Title: Magnesium transporter NIPA1 (NIPA1), Homo sapiens

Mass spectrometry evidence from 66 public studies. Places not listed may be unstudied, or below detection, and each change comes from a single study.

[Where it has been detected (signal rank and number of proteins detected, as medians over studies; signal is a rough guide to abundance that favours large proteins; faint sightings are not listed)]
jejunal enteroids [#2000 of 6700 (1 study)]
DU145 cells [#2100 of 6000 (1 study)]
SK-N-BE(2) cells [#2600 of 7600 (1 study)]
iPSC-derived neurons [#3500 of 7500 (2 studies, 3400 to 3600)]
prostate cancer organoids [#3600 of 7100 (1 study)]
embryonic stem cells [#3600 of 7200 (1 study)]
MDA-MB-231 cells [#4100 of 9300 (3 studies, 2400 to 5000)]
Jurkat cells [#3600 of 7000 (2 studies, 3000 to 4100)]
lymphoma cell lines [#4300 of 9100 (1 study)]
TT cells [#4100 of 8100 (1 study)]
HepG2 cells [#4200 of 8200 (4 studies, 3600 to 6700)]
Huh7 cells [#3900 of 7200 (1 study)]
cultured cancer cells [#4300 of 8300 (1 study)]
LNCaP cells [#3600 of 6000 (1 study)]
OV231 cells [#4000 of 7200 (1 study)]
SU.86.86 cells [#4200 of 7900 (1 study)]
LGG275 astrocytoma cells [#3500 of 5300 (1 study)]
hepatic stellate cells [#3900 of 6400 (1 study)]
PEO1 cells [#3900 of 6300 (1 study)]
temporal cortex [#3600 of 5300 (1 study)]
PSN1 cells [#4700 of 8900 (1 study)]
A549 cells [#4400 of 7200 (3 studies, 3800 to 6300)]
EBC-1 cells [#4400 of 7100 (1 study)]
MCF-7 cells [#4600 of 7400 (1 study)]
HCT116 cells [#4700 of 7200 (2 studies, 3700 to 5600)]
MIA PaCa-2 cells [#5100 of 8600 (1 study)]
HMy2.C1R cells [#4800 of 7700 (1 study)]
PC-3 cells [#4800 of 7500 (4 studies, 2700 to 6000)]
H441 cells [#5000 of 7600 (1 study)]
HT-1080 cells [#5300 of 8200 (1 study)]
iPSC-derived macrophages [#5800 of 9100 (1 study)]
SW480 cells [#5900 of 8500 (1 study)]
LS180 cells [#6800 of 11000 (1 study)]
MDA-MB-468 cells [#7000 of 11000 (1 study)]
1321N1 cells [#7200 of 11000 (1 study)]
iPSC-derived cardiomyocytes [#7300 of 11000 (1 study)]

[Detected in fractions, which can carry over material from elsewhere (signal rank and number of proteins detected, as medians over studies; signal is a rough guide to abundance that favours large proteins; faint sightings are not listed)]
NBL-S cells, plasma membrane [#1300 of 4800 (1 study)]
neuroblastoma xenograft, plasma membrane [#1300 of 4500 (1 study)]
SK-N-BE(2)-C cells, plasma membrane [#1400 of 4900 (1 study)]

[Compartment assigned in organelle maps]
endoplasmic reticulum (UniProt gives cell membrane and early endosome) [Flp-In 293 cells, HEK293 cells, iNeurons]
endoplasmic reticulum, including peroxisome (UniProt gives cell membrane and early endosome) [NCI-H322 cells]

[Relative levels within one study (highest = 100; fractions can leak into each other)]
HCC1419 cells 100, HCC1143 cells 84, BT-20 cells 82, HCC38 cells 75, down to MDA-MB-157 cells 47
TALL-104 cells 100, LC4-1 cells 87, Kasumi-9 cells 82, Kasumi-10 cells 79, down to P12-ICHIKAWA cells 36
TT cells 100, SU.86.86 cells 75, KYSE-270 cells 21, COR-L24 cells 2

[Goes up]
human neural stem cells differentiated in culture for 14 days vs human neural stem cells in culture; 14 days of differentiation (PBS) vs undifferentiated: 1.9-fold (n=3)
human HEK293T cells; chronic heat stress 39 °C for 4 days vs 37 °C, Hsp90α knockout: 2.4-fold (n=3)
human HFF-1 foreskin fibroblasts; HCMV infection (72 h) vs mock, in wild-type cells: 1.7-fold (n=4)
total lysate of human IMR90 lung fibroblasts; replicative senescent vs proliferative: 3.1-fold (n=4)
proliferative early-passage human IMR90 lung fibroblasts; hydrogen peroxide (2 h, lysed 24 h later) vs untreated: 2-fold (n=3)
H9 human embryonic stem cells differentiating into induced neurons by NGN2 induction; day 10 vs day 0 of neuronal differentiation: 1.5-fold (n=2)
H9 human embryonic stem cells differentiating into induced neurons by NGN2 induction; day 12 vs day 0 of neuronal differentiation: 1.7-fold (n=2)
human KOLF2.1J iPSCs differentiated into neurons in culture; day 7 of neuronal differentiation vs undifferentiated iPSCs: quantified only in day 7 (n=5)
human KOLF2.1J iPSCs differentiated into neurons in culture; day 10 of neuronal differentiation vs undifferentiated iPSCs: quantified only in day 10 (n=5)
human KOLF2.1J iPSCs differentiated into neurons in culture; day 14 of neuronal differentiation vs undifferentiated iPSCs: quantified only in day 14 (n=5)
human KOLF2.1J iPSCs differentiated into neurons in culture; day 21 of neuronal differentiation vs undifferentiated iPSCs: quantified only in day 21 (n=5)
human KOLF2.1J iPSCs differentiated into neurons in culture; day 28 of neuronal differentiation vs undifferentiated iPSCs: quantified only in day 28 (n=5)
human LNCaP cells; compound T (48 h) vs DMSO: 2-fold (n=3)
human PANC-1 pancreatic cancer cells; RMC-7977 (168 h) vs DMSO: 1.8-fold (n=3)
human PaTu-8902 pancreatic cancer cells; 500 nM brequinar (7 days) vs DMSO: 1.5-fold (n=3)
human PC3 prostate cancer cells vs human RWPE-1 benign prostate epithelial cells; PC3 prostate cancer cells vs benign RWPE-1 cells, both in MEM: 1.9-fold (n=3)
human SK-N-BE2 neuroblastoma cells; VZV infection (22 h) vs uninfected: quantified only in VZV 22 h (n=4)
human U251 glioblastoma cells under continuous temozolomide treatment; temozolomide for 6 days vs untreated: 1.6-fold (n=5)
human UM-Chor1 chordoma cells expressing Cas9; TBXT-inhibiting DARPin D4 vs control DARPin E3_5, both with non-targeting sgRNA: 1.7-fold (n=3)
human UM-Chor1 chordoma cells expressing Cas9; TBXT-inhibiting DARPin D4 vs control DARPin E3_5, both with IGFBP3 knockout: 1.6-fold (n=3)

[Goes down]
human HT-1080 cells; NCGC-6782 (1 µM, 24 h) vs DMSO: 1.7-fold (n=4)
human HT-29 colorectal adenocarcinoma cells; 25 µM mitragynine (24 h) vs DMSO vehicle: 2-fold (n=5)
human HT-29 colorectal adenocarcinoma cells; 50 µM mitragynine (24 h) vs DMSO vehicle: 1.5-fold (n=5)
membrane proteins from human lung adenocarcinoma cell lines; CL1-5 cell line vs CL1-0 cell line: 1.5-fold (n=3)
in vitro differentiated human SGBS adipocytes; 10 µM TBBPA vs DMSO (8 days): 2.5-fold (n=4)
in vitro differentiated human SGBS adipocytes; 10 µM TCBPA vs DMSO (8 days): 2.2-fold (n=4)

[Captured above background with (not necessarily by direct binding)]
Strep-Tactin pull-downs from human HEK293 Jump-In cells expressing Strep-HA tagged bait; SLC6A8 wild-type pull-down vs GFP alone: quantified only in SLC6A8 WT (n=2)

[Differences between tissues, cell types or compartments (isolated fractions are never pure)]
Homo sapiens CD4+ T cells; membrane/organelle fraction vs cytosol, resting cells: 8.4-fold higher (n=3)
cortical brain tissue of healthy adult humans; isolated cerebral vessels vs bulk cortical tissue: 7.4-fold higher (n=4)
human neural stem cells; nucleus vs cytosol: 1.8-fold higher (n=4)